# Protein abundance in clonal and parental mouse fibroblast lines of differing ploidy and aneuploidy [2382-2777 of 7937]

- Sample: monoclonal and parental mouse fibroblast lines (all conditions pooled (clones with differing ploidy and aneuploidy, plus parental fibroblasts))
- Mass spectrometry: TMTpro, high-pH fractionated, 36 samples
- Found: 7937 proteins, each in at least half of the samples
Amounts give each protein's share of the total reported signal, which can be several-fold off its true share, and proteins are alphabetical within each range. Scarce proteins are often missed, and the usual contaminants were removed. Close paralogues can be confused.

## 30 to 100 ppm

| gene name | accession | description |
| --- | --- | --- |
| A0A0A0UEG7 | A0A0A0UEG7 | submitted name: Envelope protein |
| Abcb10 | Q9JI39 | ATP-binding cassette sub-family B member 10, mitochondrial |
| Acox1 | Q9R0H0 | Peroxisomal acyl-coenzyme A oxidase 1 |
| Acsl1 | D3Z041 | Long-chain-fatty-acid--CoA ligase |
| Acsl4 | Q9QUJ7 | Long-chain-fatty-acid--CoA ligase 4 |
| Add3 | Q9QYB5 | Gamma-adducin |
| Adgre5 | E9QJS7 | submitted name: Adhesion G protein-coupled receptor E5 |
| Adh7 | Q548K2 | submitted name: Alcohol dehydrogenase class 4 |
| Adprs | Q8CG72 | ADP-ribosylhydrolase ARH3 |
| Adrm1b | A0A0A6YVU8 | submitted name: Adhesion regulating molecule 1B |
| Agfg1 | A0A087WR52 | submitted name: ArfGAP with FG repeats 1 |
| Ahctf1 | Q8CJF7 | Protein ELYS |
| Akap8 | Q059U9 | submitted name: A kinase (PRKA) anchor protein 8 |
| Akr7a2 | Q8CG76 | Aflatoxin B1 aldehyde reductase member 2 |
| Amot | Q8VHG2 | Angiomotin |
| Anapc5 | Q8BTZ4 | Anaphase-promoting complex subunit 5 |
| Antxr1 | Q9CZ52 | Anthrax toxin receptor 1 |
| Appl2 | Q3TGG0 | DCC-interacting protein 13-beta |
| Arhgap10 | Q6Y5D8 | Rho GTPase-activating protein 10 |
| Arhgap35 | B2RTN5 | Rho GTPase-activating protein 35 |
| Arhgdib | Q61599 | Rho GDP-dissociation inhibitor 2 |
| Arid1b | E9Q4N7 | AT-rich interactive domain-containing protein 1B |
| Arih1 | Q9Z1K5 | E3 ubiquitin-protein ligase ARIH1 |
| Arl2 | Q9D0J4 | ADP-ribosylation factor-like protein 2 |
| Armh3 | Q6PD19 | Armadillo-like helical domain-containing protein 3 |
| Arsb | A0A0R4J138 | submitted name: Arylsulfatase B |
| Asap1 | E9QN63 | submitted name: ArfGAP with SH3 domain, ankyrin repeat and PH domain1 |
| Atox1 | O08997 | Copper transport protein ATOX1 |
| Atp5mj | P56379 | ATP synthase F(0) complex subunit j, mitochondrial |
| Atp6v0a2 | P15920 | V-type proton ATPase 116 kDa subunit a 2 |
| Atxn2 | E9QM77 | submitted name: Ataxin 2 |
| Auh | A0A0R4J023 | submitted name: AU RNA binding protein/enoyl-coenzyme A hydratase |
| Bag1 | F6TCF9 | BAG family molecular chaperone regulator 1 |
| Bag5 | Q8CI32 | BAG family molecular chaperone regulator 5 |
| Bpnt1 | A0A1B0GRV0 | 3'(2'),5'-bisphosphate nucleotidase 1 |
| Brix1 | Q9DCA5 | Ribosome biogenesis protein BRX1 homolog |
| Btaf1 | A0ZVB6 | submitted name: TBP-associated factor 170 |
| Bud31 | Q6PGH1 | Protein BUD31 homolog |
| Bysl | O54825 | Bystin |
| Carm1 | D3YUP1 | Histone-arginine methyltransferase CARM1 |
| Casp3 | P70677 | Caspase-3 |
| Cavin2 | Q63918 | Caveolae-associated protein 2 |
| Cbfb | Q08024 | Core-binding factor subunit beta |
| Cc2d1a | Q8K1A6 | Coiled-coil and C2 domain-containing protein 1A |
| Ccz1 | Q8C1Y8 | Vacuolar fusion protein CCZ1 homolog |
| Cd2ap | Q9JLQ0 | CD2-associated protein |
| Cd47 | A0A2R8W6P0 | Leukocyte surface antigen CD47 |
| Cdc73 | Q8JZM7 | Parafibromin |
| Cdh2 | P15116 | Cadherin-2 |
| Cdk11b | P24788 | Cyclin-dependent kinase 11B |
| Cdk5 | P49615 | Cyclin-dependent kinase 5 |
| Cdkn2aip | Q8BI72 | CDKN2A-interacting protein |
| Cemip2 | Q5FWI3 | Cell surface hyaluronidase |
| Champ1 | Q8K327 | Chromosome alignment-maintaining phosphoprotein 1 |
| Chd3 | B1AR17 | DNA helicase |
| Chordc1 | Q9D1P4 | Cysteine and histidine-rich domain-containing protein 1 |
| Chst14 | Q3U3W1 | Carbohydrate sulfotransferase |
| Chtop | Q9CY57 | Chromatin target of PRMT1 protein |
| Cisd3 | B3DFI8 | submitted name: Cisd3 protein |
| Clcn7 | F6SUM2 | Chloride channel protein |
| Clpb | Q8CCN6 | submitted name: ClpB caseinolytic peptidase B |
| Clptm1l | Q8BXA5 | Lipid scramblase CLPTM1L |
| Cnbp | Q3ULK8 | CCHC-type domain-containing protein |
| Cnot3 | Q8K0V4 | CCR4-NOT transcription complex subunit 3 |
| Cog2 | Q3TAN4 | Conserved oligomeric Golgi complex subunit 2 |
| Cog5 | Q8C0L8 | Conserved oligomeric Golgi complex subunit 5 |
| Col15a1 | O35206 | Collagen alpha-1(XV) chain |
| Col4a2 | P08122 | Collagen alpha-2(IV) chain |
| Comt | O88587 | Catechol O-methyltransferase |
| Cops7a | Q9CZ04 | COP9 signalosome complex subunit 7a |
| Cops8 | Q8VBV7 | COP9 signalosome complex subunit 8 |
| Coq6 | Q8R1S0 | Ubiquinone biosynthesis monooxygenase COQ6, mitochondrial |
| Coq9 | Q8K1Z0 | Ubiquinone biosynthesis protein COQ9, mitochondrial |
| Cotl1 | Q9CQI6 | Coactosin-like protein |
| Cox7c | P17665 | Cytochrome c oxidase subunit 7C, mitochondrial |
| Cpne2 | P59108 | Copine-2 |
| Cstf2t | Q8C7E9 | Cleavage stimulation factor subunit 2 tau variant |
| Ctcf | Q61164 | Transcriptional repressor CTCF |
| Cttnbp2nl | Q99LJ0 | CTTNBP2 N-terminal-like protein |
| Dap3 | G3X9M0 | Small ribosomal subunit protein mS29 |
| Dcaf13 | Q6PAC3 | DDB1- and CUL4-associated factor 13 |
| Ddr2 | Q62371 | Discoidin domain-containing receptor 2 |
| Ddx10 | Q80Y44 | Probable ATP-dependent RNA helicase DDX10 |
| Ddx41 | A0A1S6GWJ4 | RNA helicase |
| Ddx54 | Q8CD14 | RNA helicase |
| Dera | Q91YP3 | Deoxyribose-phosphate aldolase |
| Dhodh | O35435 | Dihydroorotate dehydrogenase (quinone), mitochondrial |
| Dhrs7b | I7DM66 | Dehydrogenase/reductase SDR family member 7B |
| Dhx16 | G3X8X0 | RNA helicase |
| Diablo | Q9JIQ3 | Diablo IAP-binding mitochondrial protein |
| Dido1 | Q8C9B9 | Death-inducer obliterator 1 |
| Dip2b | Q3UH60 | Disco-interacting protein 2 homolog B |
| Dnajc2 | P54103 | DnaJ homolog subfamily C member 2 |
| Dnajc25 | A2ALW5 | DnaJ homolog subfamily C member 25 |
| Dnajc9 | Q91WN1 | DnaJ homolog subfamily C member 9 |
| Dnttip2 | Q8R2M2 | Deoxynucleotidyltransferase terminal-interacting protein 2 |
| Dock11 | A2AF47 | Dedicator of cytokinesis protein 11 |
| Dpp7 | Q9ET22 | Dipeptidyl peptidase 2 |
| Efemp2 | G5E8D6 | submitted name: Epidermal growth factor-containing fibulin-like extracellular matrix protein 2 |
| Efhd2 | Q8C845 | submitted name: EF hand domain containing 2 |
| Eif2b3 | B1AUN2 | eIF-2B GDP-GTP exchange factor subunit gamma |
| Eif2b5 | Q8CHW4 | Translation initiation factor eIF2B subunit epsilon |
| Emc7 | Q9EP72 | Endoplasmic reticulum membrane protein complex subunit 7 |
| Eml4 | F8WJ93 | submitted name: Echinoderm microtubule associated protein like 4 |
| Enpp3 | Q6DYE8 | Ectonucleotide pyrophosphatase/phosphodiesterase family member 3 |
| env | A0A345IT93 | submitted name: Envelope polyprotein |
| Eogt | Q8BYW9 | EGF domain-specific O-linked N-acetylglucosamine transferase |
| Epm2aip1 | Q8VEH5 | EPM2A-interacting protein 1 |
| Ermp1 | Q3UVK0 | Endoplasmic reticulum metallopeptidase 1 |
| Ethe1 | Q9DCM0 | Persulfide dioxygenase ETHE1, mitochondrial |
| Exoc2 | Q9D4H1 | Exocyst complex component 2 |
| Exosc10 | P56960 | Exosome complex component 10 |
| F3 | A0A0R4J088 | Tissue factor |
| Fahd1 | Q8R0F8 | Oxaloacetate tautomerase FAHD1, mitochondrial |
| Fam114a2 | Q8VE88 | Protein FAM114A2 |
| Fam98a | Q3TJZ6 | Protein FAM98A |
| Fblim1 | Q71FD7 | Filamin-binding LIM protein 1 |
| Fbxw8 | Q8BIA4 | F-box/WD repeat-containing protein 8 |
| Fer | P70451 | Tyrosine-protein kinase Fer |
| Fhip2a | Q8CDM8 | FHF complex subunit HOOK interacting protein 2A |
| Fkbp1a | P26883 | Peptidyl-prolyl cis-trans isomerase FKBP1A |
| Fnbp1 | Q80TY0 | Formin-binding protein 1 |
| Focad | A2AKG8 | Focadhesin |
| Frg1 | Q78P92 | submitted name: FSHD Region Gene 1 protein |
| Fuca2 | Q99KR8 | Plasma alpha-L-fucosidase |
| Gabarap | A0A1S6GWH0 | Gamma-aminobutyric acid receptor-associated protein |
| Gas6 | Q61592 | Growth arrest-specific protein 6 |
| Gatad2a | A0A1I7Q4G8 | submitted name: GATA zinc finger domain containing 2A |
| Gatad2b | Q8VHR5 | Transcriptional repressor p66-beta |
| Gbp2 | Q9Z0E6 | Guanylate-binding protein 2 |
| Gclm | O09172 | Glutamate--cysteine ligase regulatory subunit |
| Ggt7 | Q99JP7 | Glutathione hydrolase 7 |
| Git1 | Q68FF6 | ARF GTPase-activating protein GIT1 |
| Gnai3 | Q3TJH1 | Guanine nucleotide-binding protein G(i) subunit alpha-3 |
| Gnpda1 | O88958 | Glucosamine-6-phosphate deaminase 1 |
| Golm2 | Q6P2L7 | Protein GOLM2 |
| Gosr1 | O88630 | Golgi SNAP receptor complex member 1 |
| Gpx4 | Q76LV0 | Glutathione peroxidase |
| Grk2 | Q99MK8 | Beta-adrenergic receptor kinase 1 |
| Gsr | P47791 | Glutathione reductase, mitochondrial |
| Gtf2b | P62915 | Transcription initiation factor IIB |
| H2bc26 | Q8CGP0 | Histone H2B type 3-B |
| Hacd3 | Q8K2C9 | Very-long-chain (3R)-3-hydroxyacyl-CoA dehydratase 3 |
| Heatr5a | Q5PRF0 | HEAT repeat-containing protein 5A |
| Herc4 | Q6PAV2 | Probable E3 ubiquitin-protein ligase HERC4 |
| Hmgn1 | P18608 | Non-histone chromosomal protein HMG-14 |
| Hnrnph3 | D3Z3N4 | submitted name: Heterogeneous nuclear ribonucleoprotein H3 |
| Hspa13 | Q8BM72 | Heat shock 70 kDa protein 13 |
| Hspb1 | Q545F4 | Heat shock protein beta-1 |
| Hypk | A0A8Q0PQH5 | submitted name: Huntingtin interacting protein K |
| Igbp1 | Q61249 | Immunoglobulin-binding protein 1 |
| Igfbp7 | F8WH23 | submitted name: Insulin-like growth factor-binding protein 7 |
| Imp4 | Q8VHZ7 | U3 small nucleolar ribonucleoprotein protein IMP4 |
| Inppl1 | Q6P549 | Phosphatidylinositol 3,4,5-trisphosphate 5-phosphatase 2 |
| Ipo11 | Q8K2V6 | Importin-11 |
| Iscu | D3Z7W0 | submitted name: Iron-sulfur cluster assembly enzyme |
| Itga6 | Q8CC06 | submitted name: Uncharacterized protein |
| J3QMP9 | J3QMP9 | submitted name: Centrosomal protein 131 |
| Jam3 | Q9D8B7 | Junctional adhesion molecule C |
| Kif1c | O35071 | Kinesin-like protein KIF1C |
| Klhdc4 | G3X961 | submitted name: Kelch domain containing 4 |
| Lamtor2 | Q9JHS3 | Ragulator complex protein LAMTOR2 |
| Lamtor5 | Q9D1L9 | Ragulator complex protein LAMTOR5 |
| Lcp1 | Q3TJX0 | Plastin-2 |
| Ldah | Q8BVA5 | Lipid droplet-associated hydrolase |
| Lonp2 | Q9DBN5 | Lon protease homolog 2, peroxisomal |
| Lpcat3 | Q91V01 | Lysophospholipid acyltransferase 5 |
| Lrrfip2 | A0A0G2JEP4 | Leucine-rich repeat flightless-interacting protein 2 |
| Lsm4 | Q9CY46 | U6 snRNA-associated Sm-like protein LSm4 |
| Lsm6 | Q542U7 | submitted name: LSM6 homolog, U6 small nuclear RNA associated (S. cerevisiae) |
| Luc7l | Q9CYI4 | Putative RNA-binding protein Luc7-like 1 |
| Lypla2 | Q9WTL7 | Acyl-protein thioesterase 2 |
| Maged1 | Q3UIL5 | MAGE domain-containing protein |
| Man2c1 | A0A1S6GWG9 | alpha-mannosidase |
| Map2k2 | Q63932 | Dual specificity mitogen-activated protein kinase kinase 2 |
| Map2k4 | Q543X6 | mitogen-activated protein kinase kinase |
| Map4k4 | A0A0A6YW53 | non-specific serine/threonine protein kinase |
| Mark3 | A0A1Y7VNZ6 | non-specific serine/threonine protein kinase |
| Mbd3 | Q9Z2D8 | Methyl-CpG-binding domain protein 3 |
| Mbnl1 | A0A0A6YVV8 | submitted name: Muscleblind like splicing factor 1 |
| Mcat | Q8R3F5 | Malonyl-CoA-acyl carrier protein transacylase, mitochondrial |
| Mcmbp | Q8R3C0 | Mini-chromosome maintenance complex-binding protein |
| Mcts1 | Q9DB27 | Malignant T-cell-amplified sequence 1 |
| Mecr | Q9DCS3 | Enoyl-[acyl-carrier-protein] reductase, mitochondrial |
| Micu2 | Q8CD10 | Calcium uptake protein 2, mitochondrial |
| Minpp1 | Q9Z2L6 | Multiple inositol polyphosphate phosphatase 1 |
| Mix23 | Q8R3Q6 | Protein MIX23 |
| Mob4 | Q3UGM5 | MOB-like protein phocein |
| Mpc2 | Q9D023 | Mitochondrial pyruvate carrier 2 |
| Mpst | Q99J99 | 3-mercaptopyruvate sulfurtransferase |
| Mroh1 | E0CZ22 | Maestro heat-like repeat-containing protein family member 1 |
| Mrpl1 | Q99N96 | Large ribosomal subunit protein uL1m |
| Mrpl19 | Q9D338 | Large ribosomal subunit protein bL19m |
| Mrpl39 | Q9JKF7 | Large ribosomal subunit protein mL39 |
| Mrpl44 | Q9CY73 | Large ribosomal subunit protein mL44 |
| Mrpl45 | Q9D0Q7 | Large ribosomal subunit protein mL45 |
| Mrps16 | Q9CPX7 | Small ribosomal subunit protein bS16m |
| Mrps23 | Q8VE22 | Small ribosomal subunit protein mS23 |
| Mrps31 | Q61733 | Small ribosomal subunit protein mS31 |
| Mrps9 | A0A1S6GWG5 | 28S ribosomal protein S9, mitochondrial |
| Msi2 | Q920Q6 | RNA-binding protein Musashi homolog 2 |
| Mxra7 | Q9CZH7 | Matrix-remodeling-associated protein 7 |
| Myl9 | Q9CQ19 | Myosin regulatory light polypeptide 9 |
| Naa35 | Q6PHQ8 | N-alpha-acetyltransferase 35, NatC auxiliary subunit |
| Nap1l4 | Q8C1W9 | Nucleosome assembly protein 1-like 4 |
| Ncbp3 | Q8BZR9 | Nuclear cap-binding protein subunit 3 |
| Ndc1 | Q8VCB1 | Nucleoporin NDC1 |
| Ndufa5 | Q9CPP6 | NADH dehydrogenase [ubiquinone] 1 alpha subcomplex subunit 5 |
| Ndufa6 | Q9CQZ5 | NADH dehydrogenase [ubiquinone] 1 alpha subcomplex subunit 6 |
| Ndufab1 | Q3TJG2 | Acyl carrier protein |
| Ndufaf7 | Q9CWG8 | Protein arginine methyltransferase NDUFAF7, mitochondrial |
| Ndufb1 | P0DN34 | NADH dehydrogenase [ubiquinone] 1 beta subcomplex subunit 1 |
| Ndufb11 | O09111 | NADH dehydrogenase [ubiquinone] 1 beta subcomplex subunit 11, mitochondrial |
| Nek7 | Q9ES74 | Serine/threonine-protein kinase Nek7 |
| Nfatc4 | Q8K120 | Nuclear factor of activated T-cells, cytoplasmic 4 |
| Nfkb1 | P25799 | Nuclear factor NF-kappa-B p105 subunit |
| Nfxl1 | E9Q8I7 | submitted name: Nuclear transcription factor, X-box binding-like 1 |
| Nid1 | P10493 | Nidogen-1 |
| Nipsnap2 | Q3TD78 | NIPSNAP domain-containing protein |
| Noc3l | Q8VI84 | Nucleolar complex protein 3 homolog |
| Nptn | P97300 | Neuroplastin |
| Nradd | Q8CJ26 | Death domain-containing membrane protein NRADD |
| Nras | Q4FJP3 | small monomeric GTPase |
| Nt5c3a | Q9D020 | Cytosolic 5'-nucleotidase 3A |
| Nup37 | Q9CWU9 | Nucleoporin Nup37 |
| Nup50 | Q9JIH2 | Nuclear pore complex protein Nup50 |
| Nup62 | Q3TFE2 | Nucleoporin NSP1-like C-terminal domain-containing protein |
| Nutf2 | P61971 | Nuclear transport factor 2 |
| Ociad1 | Q9CRD0 | OCIA domain-containing protein 1 |
| Odr4 | Q4PJX1 | Protein odr-4 homolog |
| Osbpl11 | A0A338P6F2 | Oxysterol-binding protein |
| Osbpl9 | A0A1S6GWJ0 | Oxysterol-binding protein |
| OTTMUSPWKG00059374 | A0A1G5SJJ3 | submitted name: Irgm1 |
| Otulin | Q3UCV8 | Ubiquitin thioesterase otulin |
| P4ha3 | H7BX23 | procollagen-proline 4-dioxygenase |
| Pafah1b2 | Q61206 | Platelet-activating factor acetylhydrolase IB subunit alpha2 |
| Paip2 | Q9D6V8 | Polyadenylate-binding protein-interacting protein 2 |
| Pawr | Q925B0 | PRKC apoptosis WT1 regulator protein |
| Pcx | E9QPD7 | Pyruvate carboxylase |
| Pcyox1l | Q8C7K6 | Prenylcysteine oxidase 1-like |
| Pdcd5 | Q564F6 | submitted name: Programmed cell death 5 |
| Pef1 | Q8BFY6 | Peflin |
| Pepd | A2RS23 | submitted name: Peptidase D |
| Pex19 | Q3TDI5 | Peroxisomal biogenesis factor 19 |
| Pfdn1 | Q8R3R9 | Prefoldin subunit 1 |
| Pfdn5 | Q6ZWY7 | Prefoldin subunit 5 |
| Pfkp | Q8C605 | ATP-dependent 6-phosphofructokinase |
| Pigt | Q3U5R2 | GPI transamidase component PIG-T |
| Pld3 | O35405 | 5'-3' exonuclease PLD3 |
| Plrg1 | Q922V4 | Pleiotropic regulator 1 |
| Pml | Q60953 | Protein PML |
| Pofut1 | Q91ZW2 | GDP-fucose protein O-fucosyltransferase 1 |
| Polr1a | O35134 | DNA-directed RNA polymerase I subunit RPA1 |
| Polr2e | Q3V214 | DNA-directed RNA polymerase II subunit E |
| Pon2 | Q62086 | Serum paraoxonase/arylesterase 2 |
| Ppa2 | Q91VM9 | Inorganic pyrophosphatase 2, mitochondrial |
| Ppif | Q99KR7 | Peptidyl-prolyl cis-trans isomerase F, mitochondrial |
| Ppm1b | Q99NF7 | protein-serine/threonine phosphatase |
| Ppme1 | Q8BVQ5 | Protein phosphatase methylesterase 1 |
| Ppp1r10 | Q80W00 | Serine/threonine-protein phosphatase 1 regulatory subunit 10 |
| Ppp2r1b | G3UWS4 | submitted name: Protein phosphatase 2, regulatory subunit A, beta |
| Ppp4r1 | E9QPR5 | submitted name: Protein phosphatase 4, regulatory subunit 1 |
| Ppp4r3a | E9Q481 | SMEK homolog 1 |
| Ppwd1 | Q8CEC6 | Peptidylprolyl isomerase domain and WD repeat-containing protein 1 |
| Prpf38b | Q80SY5 | Pre-mRNA-splicing factor 38B |
| Prpsap1 | B1AT82 | submitted name: Phosphoribosyl pyrophosphate synthetase-associated protein 1 |
| Psmd10 | Q9Z2X2 | 26S proteasome non-ATPase regulatory subunit 10 |
| Ptpn12 | P35831 | Tyrosine-protein phosphatase non-receptor type 12 |
| Ptpra | Q91V35 | Receptor-type tyrosine-protein phosphatase alpha |
| Pus1 | H7BX59 | submitted name: Pseudouridine synthase 1 |
| Pym1 | Q8CHP5 | Partner of Y14 and mago |
| Qdpr | Q8BVI4 | Dihydropteridine reductase |
| Qsox2 | Q3TMX7 | Sulfhydryl oxidase 2 |
| Rab11fip5 | A0A0N4SW73 | submitted name: RAB11 family interacting protein 5 (class I) |
| Rab32 | Q3TW01 | Ras-related protein Rab |
| Rap2b | P61226 | Ras-related protein Rap-2b |
| Rbbp4 | Q60972 | Histone-binding protein RBBP4 |
| Rbms2 | Q8VC70 | RNA-binding motif, single-stranded-interacting protein 2 |
| Rdh14 | Q9ERI6 | Retinol dehydrogenase 14 |
| Relch | E9QM90 | submitted name: RAB11 binding and LisH domain, coiled-coil and HEAT repeat containing |
| Rfc1 | G3UWX1 | Replication factor C subunit 1 |
| Rfc4 | Q3UI84 | submitted name: Replication factor C (activator 1) 4 |
| Rilpl1 | Q9JJC6 | RILP-like protein 1 |
| Rint1 | Q8BZ36 | RAD50-interacting protein 1 |
| Rnf20 | Q5DTM8 | E3 ubiquitin-protein ligase BRE1A |
| Rnf40 | Q3U319 | E3 ubiquitin-protein ligase BRE1B |
| Rpf2 | Q9JJ80 | Ribosome production factor 2 homolog |
| Rpl7l1 | Q9D8M4 | Large ribosomal subunit protein uL30-like 1 |
| Rprd1b | Q9CSU0 | Regulation of nuclear pre-mRNA domain-containing protein 1B |
| Rps6ka4 | Q9Z2B9 | Ribosomal protein S6 kinase alpha-4 |
| Rras2 | P62071 | Ras-related protein R-Ras2 |
| Rsf1 | E9PWW9 | submitted name: Remodeling and spacing factor 1 |
| Rufy2 | Q8R4C2 | RUN and FYVE domain-containing protein 2 |
| S2bpcox16 | E9PVN6 | Cytochrome c oxidase assembly protein COX16 homolog, mitochondrial |
| Sacs | E9QNY8 | submitted name: Sacsin |
| Safb2 | Q80YR5 | Scaffold attachment factor B2 |
| Sardh | Q99LB7 | Sarcosine dehydrogenase, mitochondrial |
| Sash1 | F8VQK5 | submitted name: SAM and SH3 domain containing 1 |
| Scaf8 | Q6DID3 | SR-related and CTD-associated factor 8 |
| Scfd2 | Q3UPD0 | Sec1 family domain-containing protein 2 |
| Sdf2 | A0A0R4IZW9 | submitted name: Stromal cell derived factor 2 |
| Sephs1 | Q6NZN9 | Selenide, water dikinase 1 |
| Serpine1 | G5E899 | Plasminogen activator inhibitor 1 |
| Sf3b6 | P59708 | Splicing factor 3B subunit 6 |
| Sh3glb2 | Q8R3V5 | Endophilin-B2 |
| Shc1 | P98083 | SHC-transforming protein 1 |
| Shoc2 | O88520 | Leucine-rich repeat protein SHOC-2 |
| Sil1 | Q9EPK6 | Nucleotide exchange factor SIL1 |
| Slc16a1 | Q3TRK9 | Monocarboxylate transporter 1 |
| Slc1a4 | O35874 | Neutral amino acid transporter A |
| Slc25a10 | Q9QZD8 | Mitochondrial dicarboxylate carrier |
| Slc29a1 | Q3UJY1 | Equilibrative nucleoside transporter 1 |
| Slc33a1 | Q99J27 | Acetyl-coenzyme A transporter 1 |
| Slc9a1 | Q3UDC9 | Sodium/hydrogen exchanger |
| Smad4 | P97471 | Mothers against decapentaplegic homolog 4 |
| Smap | Q9R0P4 | Small acidic protein |
| Smarcb1 | Q6ZWP4 | SWI/SNF-related matrix-associated actin-dependent regulator of chromatin subfamily B member 1 |
| Snrpb | P27048 | Small nuclear ribonucleoprotein-associated protein B |
| Snrpd3 | P62320 | Small nuclear ribonucleoprotein Sm D3 |
| Snrpf | Q6NZQ3 | Sm protein F |
| Snx27 | Q3UHD6 | Sorting nexin-27 |
| Sorbs3 | Q9R1Z8 | Vinexin |
| Sptlc1 | O35704 | Serine palmitoyltransferase 1 |
| Srp14 | P16254 | Signal recognition particle 14 kDa protein |
| Ssr3 | Q4FK79 | Translocon-associated protein subunit gamma |
| Stag2 | A2AFF6 | Cohesin subunit SA |
| Stam2 | Q3TGH8 | submitted name: Signal transducing adaptor molecule (SH3 domain and ITAM motif) 2 |
| Stat6 | P52633 | Signal transducer and transcription activator 6 |
| Sting1 | A0A2R3XZC4 | Stimulator of interferon genes protein |
| Stx18 | Q8VDS8 | Syntaxin-18 |
| Stx7 | O70439 | Syntaxin-7 |
| Sumf2 | Q8BPG6 | Inactive C-alpha-formylglycine-generating enzyme 2 |
| Sumo3 | G3UZA7 | Small ubiquitin-related modifier |
| Taok1 | B2RX66 | non-specific serine/threonine protein kinase |
| Tapbp | Q3TCU5 | Tapasin |
| Timm8a1 | Q9WVA2 | Mitochondrial import inner membrane translocase subunit Tim8 A |
| Tjp2 | A0A3B2WCN9 | submitted name: Tight junction protein 2 |
| Tkfc | Q8VC30 | Triokinase/FMN cyclase |
| Tmem109 | Q3UBX0 | Voltage-gated monoatomic cation channel TMEM109 |
| Tmem87a | A2AQJ6 | submitted name: Transmembrane protein 87A |
| Tmlhe | Q91ZE0 | Trimethyllysine dioxygenase, mitochondrial |
| Tmx1 | Q8VBT0 | Thioredoxin-related transmembrane protein 1 |
| Tollip | Q9QZ06 | Toll-interacting protein |
| Tom1 | Q3UDC3 | submitted name: Target of myb1 trafficking protein |
| Tomm22 | Q9CPQ3 | Mitochondrial import receptor subunit TOM22 homolog |
| Top3b | Q9Z321 | DNA topoisomerase 3-beta-1 |
| Tor1b | Q9ER41 | Torsin-1B |
| Tor3a | Q9ER38 | Torsin-3A |
| Tpbg | Q9Z0L0 | Trophoblast glycoprotein |
| Tram1 | Q3UAT2 | Translocating chain-associated membrane protein |
| Trappc8 | A0A286YCX6 | submitted name: Trafficking protein particle complex 8 |
| Trim32 | Q3TLR3 | RING-type E3 ubiquitin transferase |
| Trmt10c | Q3UFY8 | tRNA methyltransferase 10 homolog C |
| Trmt2a | E9PUQ7 | tRNA (uracil(54)-C(5))-methyltransferase |
| Trps1 | V9GX74 | submitted name: Transcriptional repressor GATA binding 1 |
| Tsr1 | Q5SWD9 | Pre-rRNA-processing protein TSR1 homolog |
| Ttyh3 | Q6P5F7 | Protein tweety homolog 3 |
| Tubgcp3 | P58854 | Gamma-tubulin complex component 3 |
| Tut7 | Q5BLK4 | Terminal uridylyltransferase 7 |
| Twf2 | Q9Z0P5 | Twinfilin-2 |
| Txn2 | P97493 | Thioredoxin, mitochondrial |
| Txndc17 | Q9CQM5 | Thioredoxin domain-containing protein 17 |
| Uap1 | Q3TAD4 | UDP-N-acetylhexosamine pyrophosphorylase |
| Uba5 | Q8VE47 | Ubiquitin-like modifier-activating enzyme 5 |
| Ubap2 | Q91VX2 | Ubiquitin-associated protein 2 |
| Ube2h | Q3V2N4 | E2 ubiquitin-conjugating enzyme |
| Ube2o | Q6ZPJ3 | (E3-independent) E2 ubiquitin-conjugating enzyme UBE2O |
| Ube4a | G3X9Y5 | Ubiquitin conjugation factor E4 |
| Ufc1 | Q9CR09 | Ubiquitin-fold modifier-conjugating enzyme 1 |
| Uhrf1 | Q8VDF2 | E3 ubiquitin-protein ligase UHRF1 |
| Uqcrh | P99028 | Cytochrome b-c1 complex subunit 6, mitochondrial |
| Usp10 | P52479 | Ubiquitin carboxyl-terminal hydrolase 10 |
| Usp19 | J3KMM1 | ubiquitinyl hydrolase 1 |
| Usp8 | A2AI52 | ubiquitinyl hydrolase 1 |
| Vac14 | Q80WQ2 | Protein VAC14 homolog |
| Vamp8 | A0A0R4J0R1 | Vesicle-associated membrane protein 8 |
| Vcpip1 | Q80T83 | ubiquitinyl hydrolase 1 |
| Vps25 | Q9CQ80 | Vacuolar protein-sorting-associated protein 25 |
| Vps33b | P59016 | Vacuolar protein sorting-associated protein 33B |
| Vps36 | Q91XD6 | Vacuolar protein-sorting-associated protein 36 |
| Vps41 | Q5KU39 | Vacuolar protein sorting-associated protein 41 homolog |
| Vps52 | A0A068BGT0 | Vacuolar protein sorting-associated protein 52 homolog |
| Vps53 | Q3TJT1 | Vacuolar protein sorting-associated protein 53 homolog |
| Wdr11 | G5E8J3 | submitted name: WD repeat domain 11 |
| Wdr26 | A0A494BB75 | WD repeat-containing protein 26 |
| Wdr5 | P61965 | WD repeat-containing protein 5 |
| Wdr6 | Q3TEZ2 | tRNA (34-2'-O)-methyltransferase regulator WDR6 |
| Yap1 | P46938 | Transcriptional coactivator YAP1 |
| Zc3h18 | G3X8T2 | submitted name: Zinc finger CCCH-type containing 18 |
| Zc3h7b | F8VPP8 | submitted name: Zinc finger CCCH type containing 7B |
| Zfp622 | Q3U343 | C2H2-type domain-containing protein |
| Zmynd8 | Q80Y82 | submitted name: Protein kinase C binding protein 1 |
| Znf207 | Q9JMD0 | BUB3-interacting and GLEBS motif-containing protein ZNF207 |
| Znfx1 | Q8R151 | NFX1-type zinc finger-containing protein 1 |
| Zpr1 | Q3TIH8 | Zinc finger ZPR1-type domain-containing protein |
| Zzef1 | A0A140LJ04 | submitted name: Zinc finger, ZZ-type with EF hand domain 1 |